# Urinary proteome of control mice before cardiac arrest and resuscitation (1 to 498 of 1993)

This is 24-hour urine collected in metabolic cages from Cre-negative littermate controls in a mouse model of acute cardiorenal syndrome. The samples were taken before the animals underwent cardiac arrest followed by cardiopulmonary resuscitation. These controls keep normal megalin (Lrp2), the main receptor through which proximal tubule cells take up filtered proteins.

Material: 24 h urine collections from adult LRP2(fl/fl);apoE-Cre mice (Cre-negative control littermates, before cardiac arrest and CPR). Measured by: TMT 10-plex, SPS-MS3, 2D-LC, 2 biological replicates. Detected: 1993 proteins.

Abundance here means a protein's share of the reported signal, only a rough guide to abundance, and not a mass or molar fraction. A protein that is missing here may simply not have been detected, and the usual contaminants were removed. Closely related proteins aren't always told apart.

Major urinary protein 2 (Mup2): 650000 ppm; Major urinary protein 1 (Mup1): 78000 ppm; Major urinary protein 3 (Mup3): 60000 ppm; Albumin (Alb): 41000 ppm; Hepcidin-2 (Hamp2): 20000 ppm; Major urinary protein 17 (Mup17): 15000 ppm; Pro-epidermal growth factor (Egf): 9900 ppm; Uromodulin (Umod): 7200 ppm; Kallikrein-1 (Klk1): 6600 ppm; Cadherin-1 (Cdh1): 5300 ppm; Meprin A subunit alpha (Mep1a): 5000 ppm; Serotransferrin (Tf): 4400 ppm; Prosaposin (Psap): 3400 ppm; Clusterin (Clu): 3300 ppm; Low-density lipoprotein receptor-related protein 2 (Lrp2): 2800 ppm.
Complement factor D (Cfd): 2700 ppm; Pancreatic alpha-amylase 2a5 (Amy2a5): 2500 ppm; Deoxyribonuclease-1 (Dnase1): 2400 ppm; Major urinary protein 5 (Mup5): 2000 ppm; Prostaglandin-H2 D-isomerase (Ptgds): 1900 ppm; Resistin-like alpha (Retnla): 1600 ppm; Napsin-A (Napsa): 1500 ppm; Urokinase-type plasminogen activator (Plau): 1300 ppm; Alpha-1-acid glycoprotein 1 (Orm1): 1200 ppm; Hemopexin (Hpx): 1200 ppm; Superoxide dismutase [Cu-Zn] (Sod1): 1200 ppm; Serine protease inhibitor A3K (Serpina3k): 1200 ppm; Protein AMBP (Ambp): 1100 ppm; Transcobalamin-2 (Tcn2): 1000 ppm; Protein LEG1 homolog (Leg1): 1000 ppm.
Copper transport protein ATOX1 (Atox1): 950 ppm; Apolipoprotein D (Apod): 930 ppm; Non-selective voltage-gated ion channel VDAC1 (Vdac1): 890 ppm; Major urinary protein 20 (Mup20): 880 ppm; Plasminogen (Plg): 820 ppm; Osteopontin (Spp1): 810 ppm; Lysosomal protective protein (Ctsa): 790 ppm; Pregnancy zone protein (Pzp): 780 ppm; Carboxylesterase 1C (Ces1c): 740 ppm; Ganglioside GM2 activator (Gm2a): 730 ppm; Autotaxin (Enpp2): 700 ppm; Aminopeptidase N (Anpep): 590 ppm; Immunoglobulin kappa constant (Igkc): 570 ppm; Complement C3 (C3): 550 ppm; Uteroglobin (Scgb1a1): 540 ppm.
Afamin (Afm): 480 ppm; Alpha-2-HS-glycoprotein (Ahsg): 480 ppm; Transthyretin (Ttr): 470 ppm; Insulin-like growth factor 1 (Igf1): 460 ppm; Ceruloplasmin (Cp): 460 ppm; Vitamin D-binding protein (Gc): 460 ppm; Centrosomal protein CEP57L1 (Cep57l1): 430 ppm; Na(+)/H(+) exchange regulatory cofactor NHE-RF3 (Pdzk1): 420 ppm; Neutrophil gelatinase-associated lipocalin (Lcn2): 410 ppm; Beta-galactosidase (Glb1): 400 ppm; Cadherin-11 (Cdh11): 400 ppm; Angiotensin-converting enzyme (Ace): 400 ppm; Neprilysin (Mme): 390 ppm; Cubilin (Cubn): 380 ppm; Fibronectin (Fn1): 380 ppm.
Seminal vesicle secretory protein 4 (Svs4): 380 ppm; Beta-hexosaminidase subunit beta (Hexb): 380 ppm; Kininogen-1 (Kng1): 370 ppm; Beta-2-glycoprotein 1 (Apoh): 360 ppm; Di-N-acetylchitobiase (Ctbs): 360 ppm; Ig alpha chain C region (P01878): 350 ppm; Vascular cell adhesion protein 1 (Vcam1): 340 ppm; Sulfhydryl oxidase 1 (Qsox1): 340 ppm; Dipeptidyl peptidase 2 (Dpp7): 340 ppm; Guanylate cyclase activator 2B (Guca2b): 330 ppm; Prothrombin (F2): 290 ppm; Haptoglobin (Hp): 290 ppm; Glycosylation-dependent cell adhesion molecule 1 (Glycam1): 290 ppm; Insulin-like growth factor-binding protein 7 (Igfbp7): 290 ppm; Glutathione hydrolase 1 proenzyme (Ggt1): 290 ppm.
Peroxiredoxin-5, mitochondrial (Prdx5): 280 ppm; Lymphocyte antigen 86 (Ly86): 280 ppm; Na(+)/H(+) exchange regulatory cofactor NHE-RF1 (Nherf1): 270 ppm; Complement factor B (Cfb): 270 ppm; Cathepsin D (Ctsd): 270 ppm; Trefoil factor 1 (Tff1): 270 ppm; N-acetylglucosamine-6-sulfatase (Gns): 260 ppm; Gelsolin (Gsn): 260 ppm; NPC intracellular cholesterol transporter 2 (Npc2): 260 ppm; N-acetylgalactosamine-6-sulfatase (Galns): 260 ppm; Parvalbumin alpha (Pvalb): 260 ppm; ATP-binding cassette sub-family A member 13 (Abca13): 250 ppm; Fructose-bisphosphate aldolase B (Aldob): 250 ppm; Acid ceramidase (Asah1): 240 ppm; Acidic mammalian chitinase (Chia): 240 ppm.
Mitogen-activated protein kinase kinase kinase 8 (Map3k8): 240 ppm; Alpha-1-antitrypsin 1-2 (Serpina1b): 240 ppm; Beta-2-microglobulin (B2m): 230 ppm; Peroxiredoxin-1 (Prdx1): 220 ppm; Extracellular superoxide dismutase [Cu-Zn] (Sod3): 220 ppm; Lysosomal alpha-glucosidase (Gaa): 220 ppm; WAP four-disulfide core domain protein 15B (Wfdc15b): 220 ppm; Malate dehydrogenase, cytoplasmic (Mdh1): 210 ppm; Major urinary protein 4 (Mup4): 210 ppm; Interleukin-1 receptor accessory protein (Il1rap): 200 ppm; Polymeric immunoglobulin receptor (Pigr): 200 ppm; Intercellular adhesion molecule 1 (Icam1): 200 ppm; Antithrombin-III (Serpinc1): 200 ppm; L-lactate dehydrogenase B chain (Ldhb): 190 ppm; Alpha-1-antitrypsin 1-4 (Serpina1d): 190 ppm.
Plasma protease C1 inhibitor (Serping1): 190 ppm; Vomeromodulin (Bpifb9a): 190 ppm; Complement factor I (Cfi): 190 ppm; Fatty acid-binding protein, liver (Fabp1): 190 ppm; Cathepsin B (Ctsb): 190 ppm; Secretoglobin family 2B member 20 (Scgb2b20): 190 ppm; Nuclear transport factor 2 (Nutf2): 190 ppm; EGF-containing fibulin-like extracellular matrix protein 1 (Efemp1): 180 ppm; Meprin A subunit beta (Mep1b): 180 ppm; Odorant-binding protein 2a (Obp2a): 180 ppm; Collagen alpha-1(XII) chain (Col12a1): 180 ppm; Alpha-enolase (Eno1): 170 ppm; Alpha-amylase 1 (Amy1): 170 ppm; Galectin-3-binding protein (Lgals3bp): 170 ppm; Acyl-CoA-binding protein (Dbi): 170 ppm.
Alpha-2-antiplasmin (Serpinf2): 170 ppm; Apolipoprotein A-I (Apoa1): 170 ppm; Pantetheinase (Vnn1): 160 ppm; CD44 antigen (Cd44): 160 ppm; Desmocollin-2 (Dsc2): 160 ppm; Peptidyl-prolyl cis-trans isomerase A (Ppia): 160 ppm; Nidogen-1 (Nid1): 160 ppm; Heat shock cognate 71 kDa protein (Hspa8): 160 ppm; Myotubularin-related protein 10 (Mtmr10): 160 ppm; Aldo-keto reductase family 1 member A1 (Akr1a1): 150 ppm; SH3 domain-binding glutamic acid-rich-like protein 3 (Sh3bgrl3): 150 ppm; Lymphocyte antigen 6C1 (Ly6c1): 150 ppm; Interferon alpha/beta receptor 2 (Ifnar2): 150 ppm; Sushi domain-containing protein 2 (Susd2): 150 ppm; Ig gamma-2A chain C region secreted form (P01864): 150 ppm.
Cartilage oligomeric matrix protein (Comp): 150 ppm; Carbonic anhydrase 1 (Ca1): 150 ppm; Triosephosphate isomerase (Tpi1): 150 ppm; Ligand of Numb protein X 2 (Lnx2): 150 ppm; Fructose-1,6-bisphosphatase 1 (Fbp1): 140 ppm; Retinol-binding protein 4 (Rbp4): 140 ppm; Ribonuclease T2 (Rnaset2): 140 ppm; Plasma alpha-L-fucosidase (Fuca2): 140 ppm; Golgi apparatus protein 1 (Glg1): 140 ppm; Lymphocyte antigen 6A-2/6E-1 (Ly6a): 130 ppm; Ig lambda-1 chain C region (P01843): 130 ppm; Cystatin-C (Cst3): 130 ppm; Purine-rich element-binding protein gamma (Purg): 130 ppm; Biotinidase (Btd): 130 ppm; Lymphatic vessel endothelial hyaluronic acid receptor 1 (Lyve1): 130 ppm.
Villin-1 (Vil1): 130 ppm; Argininosuccinate synthase (Ass1): 130 ppm; Mannose-binding protein C (Mbl2): 130 ppm; Progranulin (Grn): 120 ppm; Lysosomal Pro-X carboxypeptidase (Prcp): 120 ppm; Pro-cathepsin H (Ctsh): 120 ppm; Serine protease inhibitor A3N (Serpina3n): 120 ppm; Peroxisomal bifunctional enzyme (Ehhadh): 120 ppm; Fetuin-B (Fetub): 120 ppm; Beta-mannosidase (Manba): 120 ppm; Retinoid-inducible serine carboxypeptidase (Scpep1): 120 ppm; Ezrin (Ezr): 120 ppm; Catalase (Cat): 120 ppm; Amino acid transporter heavy chain SLC3A1 (Slc3a1): 120 ppm; Apolipoprotein A-IV (Apoa4): 120 ppm.
Lysosomal alpha-mannosidase (Man2b1): 120 ppm; N-acyl-aromatic-L-amino acid amidohydrolase (carboxylate-forming) (Acy3): 110 ppm; Lymphocyte antigen 6C2 (Ly6c2): 110 ppm; Ecotropic viral integration site 5 protein (Evi5): 110 ppm; Short transient receptor potential channel 3 (Trpc3): 110 ppm; Epidermal growth factor receptor (Egfr): 110 ppm; Glyceraldehyde-3-phosphate dehydrogenase (Gapdh): 110 ppm; Prostatic spermine-binding protein (Sbp): 110 ppm; Angiotensinogen (Agt): 110 ppm; Nucleobindin-1 (Nucb1): 110 ppm; Proteasome subunit alpha type-6 (Psma6): 100 ppm; Complement factor H (Cfh): 100 ppm; Cathelicidin antimicrobial peptide (Camp): 100 ppm; Phosphoglycerate kinase 1 (Pgk1): 100 ppm; Dipeptidyl peptidase 4 (Dpp4): 100 ppm.
Murinoglobulin-1 (Mug1): 100 ppm; Seminal vesicle secretory protein 5 (Svs5): 100 ppm; Alpha-1-acid glycoprotein 2 (Orm2): 99 ppm; Kynurenine/alpha-aminoadipate aminotransferase, mitochondrial (Aadat): 99 ppm; Regenerating islet-derived protein 3-gamma (Reg3g): 99 ppm; Isocitrate dehydrogenase [NADP] cytoplasmic (Idh1): 97 ppm; Inhibitor of carbonic anhydrase (Inhca): 97 ppm; Acyloxyacyl hydrolase (Aoah): 96 ppm; Lymphocyte antigen 6D (Ly6d): 95 ppm; Lactotransferrin (Ltf): 95 ppm; Protein disulfide-isomerase (P4hb): 94 ppm; Procollagen C-endopeptidase enhancer 1 (Pcolce): 93 ppm; Prostate stem cell antigen (Psca): 93 ppm; 6-phosphogluconolactonase (Pgls): 92 ppm; Peroxisomal carnitine O-octanoyltransferase (Crot): 92 ppm.
Peptidase inhibitor 16 (Pi16): 91 ppm; Palmitoyl-protein thioesterase 1 (Ppt1): 91 ppm; Lactadherin (Mfge8): 91 ppm; Platelet-activating factor acetylhydrolase (Pla2g7): 90 ppm; 10 kDa heat shock protein, mitochondrial (Hspe1): 89 ppm; Ester hydrolase C11orf54 homolog (Q91V76): 89 ppm; L-lactate dehydrogenase A chain (Ldha): 88 ppm; CMRF35-like molecule 3 (Cd300ld3): 88 ppm; Glutathione S-transferase Mu 1 (Gstm1): 87 ppm; Nidogen-2 (Nid2): 87 ppm; ATP synthase F(1) complex subunit alpha, mitochondrial (Atp5f1a): 86 ppm; Parkinson disease protein 7 homolog (Park7): 86 ppm; Sialate O-acetylesterase (Siae): 86 ppm; Calbindin (Calb1): 85 ppm; Vesicular integral-membrane protein VIP36 (Lman2): 84 ppm.
Broad substrate specificity ATP-binding cassette transporter ABCG2 (Abcg2): 84 ppm; Tripeptidyl-peptidase 1 (Tpp1): 84 ppm; Lysozyme C-2 (Lyz2): 83 ppm; Pituitary tumor-transforming gene 1 protein-interacting protein (Pttg1ip): 83 ppm; Epididymis-specific alpha-mannosidase (Man2b2): 83 ppm; Tenascin (Tnc): 83 ppm; Acetyl-CoA acetyltransferase, mitochondrial (Acat1): 82 ppm; Integral membrane protein 2B (Itm2b): 82 ppm; Matrix remodeling-associated protein 8 (Mxra8): 81 ppm; Aconitate hydratase, mitochondrial (Aco2): 81 ppm; Malate dehydrogenase, mitochondrial (Mdh2): 81 ppm; Probasin (Pbsn): 81 ppm; Cadherin-13 (Cdh13): 80 ppm; Solute carrier family 12 member 1 (Slc12a1): 79 ppm; Tripartite motif-containing protein 10 (Trim10): 79 ppm.
Glypican-4 (Gpc4): 78 ppm; Calreticulin (Calr): 77 ppm; 2-iminobutanoate/2-iminopropanoate deaminase (Rida): 77 ppm; Keratin, type II cytoskeletal 8 (Krt8): 77 ppm; Cathepsin Z (Ctsz): 76 ppm; Charged multivesicular body protein 5 (Chmp5): 76 ppm; Sterol carrier protein 2 (Scp2): 76 ppm; Alpha-1-antitrypsin 1-5 (Serpina1e): 75 ppm; Fructose-bisphosphate aldolase A (Aldoa): 75 ppm; Homogentisate 1,2-dioxygenase (Hgd): 75 ppm; Calmodulin (Calm1): 74 ppm; Moesin (Msn): 74 ppm; Sorbitol dehydrogenase (Sord): 73 ppm; Peroxiredoxin-6 (Prdx6): 72 ppm; Signal peptide peptidase (Hm13): 72 ppm.
NHL repeat-containing protein 3 (Nhlrc3): 72 ppm; Protocadherin-12 (Pcdh12): 71 ppm; Interphotoreceptor matrix proteoglycan 2 (Impg2): 70 ppm; Cofilin-1 (Cfl1): 70 ppm; Quinone oxidoreductase (Cryz): 70 ppm; ATP synthase F(1) complex catalytic subunit beta, mitochondrial (Atp5f1b): 70 ppm; Beta-1,3-galactosyl-O-glycosyl-glycoprotein beta-1,6-N-acetylglucosaminyltransferase (Gcnt1): 69 ppm; Histidine-rich glycoprotein (Hrg): 69 ppm; Procathepsin L (Ctsl): 68 ppm; Cytosolic 10-formyltetrahydrofolate dehydrogenase (Aldh1l1): 67 ppm; Endoplasmic reticulum chaperone BiP (Hspa5): 67 ppm; Lysosomal thioesterase PPT2 (Ppt2): 65 ppm; Prominin-1 (Prom1): 65 ppm; Neuroplastin (Nptn): 65 ppm; Inter alpha-trypsin inhibitor, heavy chain 4 (Itih4): 65 ppm.
Carboxypeptidase Q (Cpq): 65 ppm; Solute carrier family 23 member 1 (Slc23a1): 64 ppm; Transketolase (Tkt): 64 ppm; Arylsulfatase B (Arsb): 64 ppm; CD48 antigen (Cd48): 62 ppm; Cyclic GMP-AMP phosphodiesterase SMPDL3A (Smpdl3a): 62 ppm; Cystathionine gamma-lyase (Cth): 62 ppm; Pigment epithelium-derived factor (Serpinf1): 62 ppm; Tyrosine-protein phosphatase non-receptor type 23 (Ptpn23): 61 ppm; Retinoic acid receptor responder protein 2 (Rarres2): 61 ppm; Destrin (Dstn): 61 ppm; 2-Hydroxyacid oxidase 2 (Hao2): 60 ppm; Serine/threonine-protein kinase TAO1 (Taok1): 60 ppm; H-2 class I histocompatibility antigen, Q10 alpha chain (H2-Q10): 60 ppm; Glutathione synthetase (Gss): 60 ppm.
Phosphatidylethanolamine-binding protein 1 (Pebp1): 59 ppm; Fatty acid-binding protein, intestinal (Fabp2): 59 ppm; Glutaredoxin-1 (Glrx): 58 ppm; Complement component C9 (C9): 57 ppm; Glutamyl aminopeptidase (Enpep): 57 ppm; Glycerol kinase (Gk): 56 ppm; Galactocerebrosidase (Galc): 56 ppm; Cathepsin O (Ctso): 56 ppm; 14 kDa phosphohistidine phosphatase (Phpt1): 56 ppm; Hepatocyte growth factor activator serine protease (Hgfac): 56 ppm; 2-aminomuconic semialdehyde dehydrogenase (Aldh8a1): 55 ppm; Elongation factor 2 (Eef2): 55 ppm; Angiotensin-converting enzyme 2 (Ace2): 55 ppm; Basement membrane-specific heparan sulfate proteoglycan core protein (Hspg2): 55 ppm; Sodium/potassium-transporting ATPase subunit beta-1 (Atp1b1): 55 ppm.
N(4)-(beta-N-acetylglucosaminyl)-L-asparaginase (Aga): 54 ppm; Acyl-coenzyme A diphosphatase NUDT19 (Nudt19): 54 ppm; Zinc-alpha-2-glycoprotein (Azgp1): 54 ppm; Renin receptor (Atp6ap2): 54 ppm; Tissue alpha-L-fucosidase (Fuca1): 54 ppm; Myoglobin (Mb): 54 ppm; Hepcidin (Hamp): 54 ppm; Vitamin K-dependent protein S (Pros1): 54 ppm; Protein-glutamine gamma-glutamyltransferase 4 (Tgm4): 53 ppm; Aspartate aminotransferase, cytoplasmic (Got1): 53 ppm; Regenerating islet-derived protein 3-beta (Reg3b): 53 ppm; Protein disulfide-isomerase A3 (Pdia3): 53 ppm; Glutathione peroxidase 3 (Gpx3): 52 ppm; Cadherin-5 (Cdh5): 52 ppm; Complement C4-B (C4b): 52 ppm.
Cysteine sulfinic acid decarboxylase (Csad): 52 ppm; Cell adhesion molecule CEACAM10 (Ceacam10): 52 ppm; Fibrinogen gamma chain (Fgg): 52 ppm; Secretoglobin family 2B member 2 (Scgb2b2): 52 ppm; Carbonic anhydrase 3 (Ca3): 51 ppm; Putative hydroxypyruvate isomerase (Hyi): 51 ppm; Mannosyl-oligosaccharide 1,2-alpha-mannosidase IA (Man1a1): 51 ppm; Heat shock protein HSP 90-beta (Hsp90ab1): 51 ppm; Transforming growth factor-beta-induced protein ig-h3 (Tgfbi): 51 ppm; THO complex subunit 2 (Thoc2): 51 ppm; Dipeptidyl peptidase 1 (Ctsc): 51 ppm; Gamma-glutamyl hydrolase (Ggh): 50 ppm; Fibrinogen alpha chain (Fga): 50 ppm; N-acetyltaurine hydrolase (Pter): 49 ppm; Carboxymethylenebutenolidase homolog (Cmbl): 49 ppm.
Profilin-1 (Pfn1): 48 ppm; Solute carrier family 25 member 3 (Slc25a3): 47 ppm; S-formylglutathione hydrolase (Esd): 47 ppm; Thioredoxin (Txn): 47 ppm; Ig kappa chain V-V region L6 (P01638): 47 ppm; Serine protease inhibitor Kazal-type 1 (Spink1): 47 ppm; Radixin (Rdx): 47 ppm; Ectonucleotide pyrophosphatase/phosphodiesterase family member 3 (Enpp3): 46 ppm; Secretoglobin family 2B member 24 (Scgb2b24): 46 ppm; Dihydrolipoyl dehydrogenase, mitochondrial (Dld): 46 ppm; Medium-chain specific acyl-CoA dehydrogenase, mitochondrial (Acadm): 46 ppm; Zinc finger protein Aiolos (Ikzf3): 46 ppm; Pyruvate kinase PKM (Pkm): 46 ppm; OX-2 membrane glycoprotein (Cd200): 46 ppm; CD166 antigen (Alcam): 46 ppm.
Bleomycin hydrolase (Blmh): 46 ppm; Corticosteroid-binding globulin (Serpina6): 45 ppm; Peptidyl-prolyl cis-trans isomerase B (Ppib): 45 ppm; 60 kDa heat shock protein, mitochondrial (Hspd1): 44 ppm; Histone H4 (H4c1): 44 ppm; Elongation factor 1-alpha 1 (Eef1a1): 44 ppm; Glycerol-3-phosphate dehydrogenase [NAD(+)], cytoplasmic (Gpd1): 44 ppm; 4-trimethylaminobutyraldehyde dehydrogenase (Aldh9a1): 44 ppm; Plasma kallikrein (Klkb1): 44 ppm; Podocalyxin (Podxl): 44 ppm; Non-selective voltage-gated ion channel VDAC2 (Vdac2): 43 ppm; Prostate and testis expressed protein 4 (Pate4): 43 ppm; Kidney androgen-regulated protein (Kap): 43 ppm; Eosinophil cationic protein 1 (Ear1): 43 ppm; Sialidase-1 (Neu1): 43 ppm.
Cytosolic non-specific dipeptidase (Cndp2): 43 ppm; Alpha-N-acetylgalactosaminidase (Naga): 43 ppm; Lipoprotein lipase (Lpl): 41 ppm; Fibrinogen beta chain (Fgb): 41 ppm; Rho GDP-dissociation inhibitor 1 (Arhgdia): 41 ppm; Beta-defensin 1 (Defb1): 41 ppm; Adenosylhomocysteinase (Ahcy): 41 ppm; Cell division control protein 42 homolog (Cdc42): 40 ppm; Aminoacylase-1 (Acy1): 40 ppm; Fatty acid-binding protein, heart (Fabp3): 40 ppm; Cytosol aminopeptidase (Lap3): 40 ppm; Myomesin-1 (Myom1): 40 ppm; Myosin light chain kinase, smooth muscle (Mylk): 40 ppm; Gastrotropin (Fabp6): 39 ppm; Maleylacetoacetate isomerase (Gstz1): 39 ppm.
Carbonic anhydrase 2 (Ca2): 39 ppm; Thiopurine S-methyltransferase (Tpmt): 39 ppm; Apolipoprotein M (Apom): 38 ppm; 3'(2'),5'-bisphosphate nucleotidase 1 (Bpnt1): 38 ppm; Sulfotransferase 1 family member D1 (Sult1d1): 38 ppm; Legumain (Lgmn): 38 ppm; Sepiapterin reductase (Spr): 38 ppm; Lithostathine-1 (Reg1): 38 ppm; Neutrophil collagenase (Mmp8): 38 ppm; Complement component C8 gamma chain (C8g): 38 ppm; Sodium/glucose cotransporter 2 (Slc5a2): 37 ppm; Cathepsin F (Ctsf): 37 ppm; Lysosome-associated membrane glycoprotein 2 (Lamp2): 37 ppm; Neutral ceramidase (Asah2): 37 ppm; Ketohexokinase (Khk): 37 ppm.
Retinol-binding protein 2 (Rbp2): 37 ppm; Coactosin-like protein (Cotl1): 37 ppm; Growth arrest-specific protein 6 (Gas6): 36 ppm; NADP-dependent malic enzyme (Me1): 36 ppm; Prostasin (Prss8): 36 ppm; Chloride intracellular channel protein 4 (Clic4): 36 ppm; Vitamin K-dependent protein Z (Proz): 36 ppm; Monoacylglycerol lipase ABHD2 (Abhd2): 35 ppm; Filamin-C (Flnc): 35 ppm; IST1 homolog (Ist1): 35 ppm; Kallikrein 1-related peptidase b22 (Klk1b22): 35 ppm; Glutathione S-transferase theta-2 (Gstt2): 35 ppm; Selenoprotein P (Selenop): 35 ppm; Protein S100-A9 (S100a9): 35 ppm; Hemoglobin subunit beta-1 (Hbb-b1): 35 ppm.
Coxsackievirus and adenovirus receptor homolog (Cxadr): 34 ppm; Angiopoietin-related protein 3 (Angptl3): 34 ppm; Serine protease inhibitor Kazal-type 4 (Spink4): 34 ppm; Putative phospholipase B-like 2 (Plbd2): 34 ppm; Titin (Ttn): 33 ppm; Isopentenyl-diphosphate Delta-isomerase 1 (Idi1): 33 ppm; Cadherin-2 (Cdh2): 33 ppm; Fumarylacetoacetase (Fah): 33 ppm; Regucalcin (Rgn): 33 ppm; Ribonuclease 4 (Rnase4): 33 ppm; Angiopoietin-related protein 2 (Angptl2): 33 ppm; V-type proton ATPase subunit E 1 (Atp6v1e1): 33 ppm; Long-chain fatty acid transport protein 2 (Slc27a2): 33 ppm; Amyloid-beta precursor protein (App): 33 ppm; V-set and transmembrane domain-containing protein 2A (Vstm2a): 32 ppm.
Alpha-2-macroglobulin receptor-associated protein (Lrpap1): 32 ppm; Solute carrier family 12 member 3 (Slc12a3): 32 ppm; CCN family member 2 (Ccn2): 32 ppm; Protein FAM3C (Fam3c): 32 ppm; Leukemia inhibitory factor receptor (Lifr): 32 ppm; Cytoplasmic aconitate hydratase (Aco1): 32 ppm; Fibulin-1 (Fbln1): 32 ppm; Beta-galactosidase-1-like protein (Glb1l): 32 ppm; Chitinase-like protein 3 (Chil3): 32 ppm; Tropomyosin alpha-3 chain (Tpm3): 32 ppm; Vomeronasal secretory protein 1 (Lcn3): 32 ppm; Phosphoenolpyruvate carboxykinase, cytosolic [GTP] (Pck1): 32 ppm; Immunoglobulin kappa chain variable 9-120 (Igkv9-120): 32 ppm; Cathepsin E (Ctse): 32 ppm; Aldo-keto reductase family 1 member C21 (Akr1c21): 32 ppm.
Collagen alpha-1(I) chain (Col1a1): 32 ppm; Cytochrome P450 4X1 (Cyp4x1): 32 ppm; Gastricsin (Pgc): 32 ppm; Translationally-controlled tumor protein (Tpt1): 32 ppm; Secreted frizzled-related protein 1 (Sfrp1): 31 ppm; Adapter Sh3bgrl (Sh3bgrl): 31 ppm; Atrial natriuretic peptide-converting enzyme (Corin): 31 ppm; D-dopachrome decarboxylase (Ddt): 31 ppm; Thyroxine-binding globulin (Serpina7): 31 ppm; Lumican (Lum): 31 ppm; Sodium-coupled monocarboxylate transporter 1 (Slc5a8): 31 ppm; Aldehyde dehydrogenase, mitochondrial (Aldh2): 31 ppm; Hemoglobin subunit alpha (Hba): 31 ppm; Serine protease inhibitor A3M (Serpina3m): 31 ppm; Collagen alpha-1(XV) chain (Col15a1): 31 ppm.
Rab GDP dissociation inhibitor beta (Gdi2): 31 ppm; Amyloid beta precursor like protein 2 (Aplp2): 30 ppm; Nucleoside diphosphate kinase B (Nme2): 30 ppm; Ig kappa chain V-II region 26-10 (P01631): 30 ppm; Immunoglobulin heavy constant gamma 2B (Ighg2b): 30 ppm; Indolethylamine N-methyltransferase (Inmt): 30 ppm; Putative protein-lysine deacylase ABHD14B (Abhd14b): 30 ppm; Costars family protein ABRACL (Abracl): 30 ppm; Galectin-1 (Lgals1): 30 ppm; Exocyst complex component 5 (Exoc5): 30 ppm; Transmembrane protein 106B (Tmem106b): 30 ppm; Aquaporin-1 (Aqp1): 30 ppm; Cytochrome c oxidase subunit 5A, mitochondrial (Cox5a): 30 ppm; 14-3-3 protein epsilon (Ywhae): 30 ppm; Cytochrome b-c1 complex subunit 7 (Uqcrb): 29 ppm.
Lambda-crystallin homolog (Cryl1): 29 ppm; 14-3-3 protein zeta/delta (Ywhaz): 29 ppm; Protein NDRG1 (Ndrg1): 29 ppm; Carbonyl reductase [NADPH] 1 (Cbr1): 29 ppm; Peroxiredoxin-2 (Prdx2): 28 ppm; Matrix metalloproteinase-9 (Mmp9): 28 ppm; Transaldolase (Taldo1): 28 ppm; C-type lectin domain family 2 member D (Clec2d): 28 ppm; Lipopolysaccharide-binding protein (Lbp): 28 ppm; Inter-alpha-trypsin inhibitor heavy chain H3 (Itih3): 28 ppm; V-set and immunoglobulin domain-containing protein 2 (Vsig2): 28 ppm; Vasorin (Vasn): 28 ppm; Major prion protein (Prnp): 27 ppm; Carbonic anhydrase 15 (Ca15): 27 ppm; Actin-related protein 10 (Actr10): 27 ppm.
3-hydroxyanthranilate 3,4-dioxygenase (Haao): 27 ppm; Sodium/potassium-transporting ATPase subunit alpha-1 (Atp1a1): 27 ppm; Dehydrogenase/reductase SDR family member 6 (Bdh2): 27 ppm; Mammalian ependymin-related protein 1 (Epdr1): 27 ppm; SLAM family member 5 (Cd84): 27 ppm; Folate receptor alpha (Folr1): 26 ppm; Succinate dehydrogenase [ubiquinone] flavoprotein subunit, mitochondrial (Sdha): 26 ppm; Transitional endoplasmic reticulum ATPase (Vcp): 26 ppm; Superoxide dismutase [Mn], mitochondrial (Sod2): 26 ppm; Lysosome-associated membrane glycoprotein 1 (Lamp1): 26 ppm; Procollagen-lysine,2-oxoglutarate 5-dioxygenase 2 (Plod2): 26 ppm; Alpha-aminoadipic semialdehyde dehydrogenase (Aldh7a1): 26 ppm; Endoribonuclease LACTB2 (Lactb2): 26 ppm; Hydroxyacyl-coenzyme A dehydrogenase, mitochondrial (Hadh): 26 ppm; Heparin cofactor 2 (Serpind1): 26 ppm.
Lysosomal acid phosphatase (Acp2): 26 ppm; Serine protease hepsin (Hpn): 26 ppm; Sortilin-related receptor (Sorl1): 26 ppm; Hepatocyte growth factor-like protein (Mst1): 26 ppm; Submaxillary gland androgen-regulated protein 2, isoform alpha (Smr2): 26 ppm; Beta-glucuronidase (Gusb): 26 ppm; Protein S100-G (S100g): 25 ppm; Trefoil factor 2 (Tff2): 25 ppm; Non-selective voltage-gated ion channel VDAC3 (Vdac3): 25 ppm; Fatty acid-binding protein 5 (Fabp5): 25 ppm; Vitronectin (Vtn): 25 ppm; Peroxisomal sarcosine oxidase (Pipox): 25 ppm; Cytochrome b5 type B (Cyb5b): 25 ppm; Acyl-coenzyme A synthetase ACSM2, mitochondrial (Acsm2): 24 ppm; Methylmalonate-semialdehyde/malonate-semialdehyde dehydrogenase [acylating], mitochondrial (Aldh6a1): 24 ppm.
Large ribosomal subunit protein eL42 (Rpl36a): 24 ppm; Cytochrome P450 2C70 (Cyp2c70): 24 ppm; Annexin A5 (Anxa5): 24 ppm.

Major urinary proteins dominate the list, followed by albumin, hepcidin-2, pro-epidermal growth factor, uromodulin and kallikrein-1, which together make up the familiar mouse urine signature. Major urinary proteins are made in the liver and are much more abundant in males, and the collections come from both male and ovariectomized female mice. Megalin itself is also detected, probably shed from the tubule brush border.